== TTC21B (Tetratricopeptide repeat domain 21B) in Sus scrofa ==

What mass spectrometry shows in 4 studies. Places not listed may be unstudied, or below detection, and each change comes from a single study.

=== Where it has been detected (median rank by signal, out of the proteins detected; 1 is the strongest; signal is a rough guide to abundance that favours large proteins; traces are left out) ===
* pituitary gland [rank 1400 of 6400 (1 study)]
* left atrium [rank 2700 of 5200 (1 study)]
* duodenum [rank 2400 of 3500 (1 study)]
* anterior pituitary cells [rank 4200 of 6400 (1 study)]